**N-Acetylisoputreanine**

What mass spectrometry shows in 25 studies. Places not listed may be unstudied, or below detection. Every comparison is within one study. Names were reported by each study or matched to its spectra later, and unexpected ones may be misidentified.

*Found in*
blood plasma (Homo sapiens); 10 studies
blood serum (Mus musculus); 2 studies
colon contents (Mus musculus); 2 studies
cecal contents (Mus musculus); 2 studies
right ventricle (Rattus norvegicus); 2 studies
feces (microbial community with Homo sapiens); 2 studies
MDCK cells (Canis lupus familiaris); 1 study
cultured cells (Eggerthella lenta); 1 study
cultured cells (Fusobacterium nucleatum); 1 study
blood serum (Homo sapiens); 1 study
blood serum (Homo sapiens with Plasmodium falciparum); 1 study
urine (Homo sapiens); 1 study
cerebrospinal fluid (Homo sapiens); 1 study
blood plasma (Mus musculus); 1 study
feces (Mus musculus); 1 study
cecum (Mus musculus with Escherichia coli); 1 study
cecum (Mus musculus); 1 study
cultured kidney cells (Mus musculus); 1 study
colon mucosa (Mus musculus); 1 study
stomach contents (Mus musculus); 1 study
proximal small intestine contents (Mus musculus); 1 study
mid small intestine contents (Mus musculus); 1 study
distal small intestine contents (Mus musculus); 1 study
cerebral cortex (Mus musculus); 1 study
CD4+ T cells (Mus musculus); 1 study
blood plasma (Rattus norvegicus); 1 study

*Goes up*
amoxicillin vs vehicle, in luminal contents of the proximal small intestine of C57BL/6 mice: 2x (n=6)

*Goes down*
48 h vs 6 h of growth in Mega medium, in anaerobic liquid cultures of Fusobacterium nucleatum (cells and medium): 3.8x (n=3)